**pdcl Phosducin-like in Danio rerio**

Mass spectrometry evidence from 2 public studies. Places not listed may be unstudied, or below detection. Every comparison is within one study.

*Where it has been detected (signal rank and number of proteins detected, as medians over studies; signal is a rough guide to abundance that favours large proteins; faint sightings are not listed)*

* PAC2 cells — #2300 of 6400 (1 study)
* embryo — #1800 of 3800 (1 study)

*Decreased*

* zebrafish PAC2 embryonic cell line cultured cells; day 28 (late stationary phase) vs day 4 (early exponential phase): 1.7-fold (n=3)